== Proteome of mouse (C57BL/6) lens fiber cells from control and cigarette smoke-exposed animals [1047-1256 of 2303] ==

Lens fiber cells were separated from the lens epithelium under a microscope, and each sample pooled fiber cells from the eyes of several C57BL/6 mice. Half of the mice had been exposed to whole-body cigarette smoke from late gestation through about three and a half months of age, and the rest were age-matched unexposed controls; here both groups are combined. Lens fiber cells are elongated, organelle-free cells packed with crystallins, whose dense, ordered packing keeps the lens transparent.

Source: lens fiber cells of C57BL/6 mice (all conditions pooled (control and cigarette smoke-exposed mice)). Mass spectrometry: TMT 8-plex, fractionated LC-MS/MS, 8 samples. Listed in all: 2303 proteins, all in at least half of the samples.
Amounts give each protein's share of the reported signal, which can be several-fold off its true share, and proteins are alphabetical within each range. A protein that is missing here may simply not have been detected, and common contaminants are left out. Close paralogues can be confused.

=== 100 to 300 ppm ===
symbol	protein_name
Abi2	Abi2 protein
Adss2	Adenylosuccinate synthetase isozyme 2
Ahsa2	Activator of 90 kDa heat shock protein ATPase homolog 2
Aldh1a3	Retinaldehyde dehydrogenase 3
Ank3	Ankyrin-3
Antkmt	Adenine nucleotide translocase lysine N-methyltransferase
Apip	Methylthioribulose-1-phosphate dehydratase
Arl8a	ADP-ribosylation factor-like protein 8A
Arpc1b	Actin-related protein 2/3 complex subunit
Atg7	Ubiquitin-like modifier-activating enzyme ATG7
Atox1	Copper transport protein ATOX1
Atp1b3	Sodium/potassium-transporting ATPase subunit beta-3
Atp6v1d	V-type proton ATPase subunit D
Babam2	BRISC and BRCA1-A complex member 2
Bag3	BAG family molecular chaperone regulator 3
Carhsp1	Calcium-regulated heat stable protein 1
Cask	Peripheral plasma membrane protein CASK
Ccdc25	Coiled-coil domain-containing protein 25
Chmp3	Charged multivesicular body protein 3
Chn1	N-chimaerin
Ckm	Creatine kinase M-type
Clu	Clusterin
Cops8	COP9 signalosome complex subunit 8
Cpped1	Serine/threonine-protein phosphatase CPPED1
Cpsf2	Cleavage and polyadenylation specificity factor subunit 2
Cstb	Cystatin-B
Cul2	Cullin-2
Dipk2a	Divergent protein kinase domain 2A
Dlst	Dihydrolipoyllysine-residue succinyltransferase component of 2-oxoglutarate dehydrogenase complex, mitochondrial
Dnajc7	DnaJ homolog subfamily C member 7
Dnmbp	Dynamin-binding protein
Dusp3	Dual-specificity protein phosphatase 3
Echdc1	Ethylmalonyl-CoA decarboxylase
Ecpas	Proteasome adapter and scaffold protein ECM29
Eif2a	Eukaryotic translation initiation factor 2A
Eif2b1	Translation initiation factor eIF2B subunit alpha
Eif2b3	Eukaryotic translation initiation factor 2B, subunit 3
Eif4b	Eukaryotic translation initiation factor 4B
Eif4g2	Eukaryotic translation initiation factor 4 gamma 2
Eif6	Eukaryotic translation initiation factor 6
Engase	Cytosolic endo-beta-N-acetylglucosaminidase
Fam169a	Soluble lamin-associated protein of 75 kDa
Fbxo22	F-box only protein 22
Fggy	FGGY carbohydrate kinase domain-containing protein
G3bp1	Ras GTPase-activating protein-binding protein 1
Gale	UDP-glucose 4-epimerase
Gbe1	1,4-alpha-glucan-branching enzyme
Gbf1	Golgi-specific brefeldin A-resistance guanine nucleotide exchange factor 1
Gnb2	Guanine nucleotide-binding protein G(I)/G(S)/G(T) subunit beta-2
Hgs	Hepatocyte growth factor-regulated tyrosine kinase substrate
Hikeshi	Protein Hikeshi
Hmgb1	High mobility group protein B1
Hnrnpa3	Heterogeneous nuclear ribonucleoprotein A3
Hnrnph1	Heterogeneous nuclear ribonucleoprotein H
Hnrnpm	Heterogeneous nuclear ribonucleoprotein M
Hsd17b4	Peroxisomal multifunctional enzyme type 2
Hspbp1	Hsp70-binding protein 1
Ift25	Intraflagellar transport protein 25 homolog
Isoc1	Isochorismatase domain-containing protein 1
Jam3	Junctional adhesion molecule C
Lhpp	Phospholysine phosphohistidine inorganic pyrophosphate phosphatase
Lim2	Lens fiber membrane intrinsic protein
Lin7c	Protein lin-7 homolog C
Lrpap1	Alpha-2-macroglobulin receptor-associated protein
Maged2	Maged2 protein
Mcts1	Malignant T-cell-amplified sequence 1
Mgst1	Microsomal glutathione S-transferase 1
Mpc2	Mitochondrial pyruvate carrier 2
Mras	Ras-related protein M-Ras
Mypn	Myopalladin
Naa25	N-alpha-acetyltransferase 25, NatB auxiliary subunit
Nedd4	E3 ubiquitin-protein ligase NEDD4
Nln	Neurolysin, mitochondrial
Nup93	Nuclear pore complex protein Nup93
Optn	Optineurin
Otulin	Ubiquitin thioesterase otulin
Oxsr1	Serine/threonine-protein kinase OSR1
Pdxp	Chronophin
Pfkm	ATP-dependent 6-phosphofructokinase, muscle type
Plpbp	Pyridoxal phosphate homeostasis protein
Plxnb2	Plexin-B2
Pnp	Purine nucleoside phosphorylase
Ppcs	Phosphopantothenate--cysteine ligase
Ppip5k2	Inositol hexakisphosphate and diphosphoinositol-pentakisphosphate kinase
Prkab2	5'-AMP-activated protein kinase subunit beta-2
Prkacb	cAMP-dependent protein kinase catalytic subunit beta
Prkar2b	cAMP-dependent protein kinase type II-beta regulatory subunit
Prpsap2	Phosphoribosyl pyrophosphate synthase-associated protein 2
Psmg1	Proteasome assembly chaperone 1
Ptbp1	Polypyrimidine tract-binding protein 1
Ptges3	Prostaglandin E synthase 3
Ptrhd1	Putative peptidyl-tRNA hydrolase PTRHD1
Pycr3	Pyrroline-5-carboxylate reductase 3
Rabep1	Rab GTPase-binding effector protein 1
Ralgps2	Ras-specific guanine nucleotide-releasing factor RalGPS2
Rap1b	Ras-related protein Rap-1b
Rbbp4	Histone-binding protein RBBP4
Rcn1	Reticulocalbin-1
Rpl37a	Large ribosomal subunit protein eL43
Rras2	Ras-related protein R-Ras2
Rwdd1	RWD domain-containing protein 1
S100a10	Protein S100-A10
Sar1a	GTP-binding protein SAR1a
Scfd1	Sec1 family domain-containing protein 1
Sdk2	Protein sidekick-2
Set	Protein SET
Sin3b	Paired amphipathic helix protein Sin3b
Sipa1l3	Signal-induced proliferation-associated 1-like protein 3
Slc25a11	Mitochondrial 2-oxoglutarate/malate carrier protein
Slc7a5	Large neutral amino acids transporter small subunit 1
Stambp	STAM-binding protein
Stxbp1	Syntaxin-binding protein 1
Sugt1	Protein SGT1 homolog
Syne1	Nesprin-1
Tbc1d15	TBC1 domain family member 15
Tbcc	Tubulin-specific Chaperone C
Tcp11	T-complex protein 11
Tfg	TFG protein
Tnpo3	Transportin-3
Trappc4	Trafficking protein particle complex subunit 4
Trim28	Transcription intermediary factor 1-beta
Tsen34	tRNA-splicing endonuclease subunit Sen34
Tsta3	GDP-L-fucose synthase
Ttc39a	Tetratricopeptide repeat protein 39A
Txndc17	Thioredoxin domain-containing protein 17
Ufd1	Ubiquitin recognition factor in ER-associated degradation protein 1
Ufm1	Ubiquitin-fold modifier 1
Usp24	Ubiquitin carboxyl-terminal hydrolase 24
Vamp2	Vesicle-associated membrane protein 2
Vdac2	Non-selective voltage-gated ion channel VDAC2
Wasf2	Actin-binding protein WASF2

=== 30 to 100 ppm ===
gene	protein
Aacs	Acetoacetyl-CoA synthetase
Aagab	Alpha- and gamma-adaptin-binding protein p34
Acat3	Acetyl-Coenzyme A acetyltransferase 3
Afdn	Afadin
Ak2	Adenylate kinase 2, mitochondrial
Akt1	RAC-alpha serine/threonine-protein kinase
Arl1	ADP-ribosylation factor-like protein 1
Arl2bp	ADP-ribosylation factor-like protein 2-binding protein
Bag1	BAG family molecular chaperone regulator 1
Brcc3	Lys-63-specific deubiquitinase BRCC36
Cald1	Caldesmon 1
Camk1	Calcium/calmodulin-dependent protein kinase type 1
Cbx3	Chromobox protein homolog 3
Ccs	Copper chaperone for superoxide dismutase
Cdc42ep4	Cdc42 effector protein 4
Commd3	COMM domain-containing protein 3
Cox5a	Cytochrome c oxidase subunit 5A, mitochondrial
Cyb5r2	NADH-cytochrome b5 reductase 2
Dohh	Deoxyhypusine hydroxylase
Dynlrb1	Dynein light chain roadblock
Eefsec	Selenocysteine-specific elongation factor
Enoph1	Enolase-phosphatase E1
Etl4	Enhancer trap locus 4
Fam114a1	Protein Noxp20
Fign	Fidgetin
Fubp1	Far upstream element-binding protein 1
Gltp	Glycolipid transfer protein
Gphn	Gephyrin
H2ax	Histone H2AX
Haghl	Hydroxyacylglutathione hydrolase-like protein
Hba	Hemoglobin subunit alpha
Hdgfl3	Hepatoma-derived growth factor-related protein 3
Inpp5a	Inositol polyphosphate-5-phosphatase A
Klhl22	Kelch-like protein 22
Lancl1	Glutathione S-transferase LANCL1
Lasp1	LIM and SH3 domain protein 1
Lenep	Lens epithelial cell protein LEP503
Lsamp	Limbic system-associated membrane protein
Lzic	Protein LZIC
Map1lc3b	Microtubule-associated protein 1 light chain 3 beta
Mdp1	Magnesium-dependent phosphatase 1
Mri1	Methylthioribose-1-phosphate isomerase
Msi1	RNA-binding protein Musashi homolog 1
Mvd	Diphosphomevalonate decarboxylase
Nf1	Neurofibromin
Nono	Non-POU domain-containing octamer-binding protein
Nt5c	5'(3')-deoxyribonucleotidase, cytosolic type
Ogt	UDP-N-acetylglucosamine--peptide N-acetylglucosaminyltransferase 110 kDa subunit
Pfdn5	Prefoldin subunit 5
Pfkp	ATP-dependent 6-phosphofructokinase
Picalm	Phosphatidylinositol-binding clathrin assembly protein
Pithd1	PITH domain-containing protein 1
Plaat3	Phospholipase A and acyltransferase 3
Pmvk	Phosphomevalonate kinase
Polr2g	DNA-directed RNA polymerase II subunit RPB7
Ppil1	Peptidyl-prolyl cis-trans isomerase-like 1
Rab5c	Ras-related protein Rab-5C
Rabggta	Geranylgeranyl transferase type-2 subunit alpha
Rai14	Ankycorbin
Rap2b	Ras-related protein Rap-2b
Rptor	Regulatory-associated protein of mTOR
Sae1	SUMO-activating enzyme subunit 1
Sat2	Thialysine N-epsilon-acetyltransferase
Scrn3	Secernin-3
Sec24c	SEC24 related gene family, member C (S. cerevisiae), isoform CRA_a
Setd3	Actin-histidine N-methyltransferase
Setd7	Histone-lysine N-methyltransferase SETD7
Sh3glb1	Endophilin-B1
Snx18	Sorting nexin
Supt5h	Transcription elongation factor SPT5
Tatdn1	Deoxyribonuclease TATDN1
Tax1bp3	Tax1-binding protein 3
Tes3-ps	DCN1-like protein
Tsg101	Tumor susceptibility gene 101 protein
Uap1l1	UDP-N-acetylhexosamine pyrophosphorylase-like protein 1
Ube2r2	Ubiquitin-conjugating enzyme E2 R2
Vac14	Protein VAC14 homolog
Vps36	Vacuolar protein-sorting-associated protein 36
Washc3	WASH complex subunit 3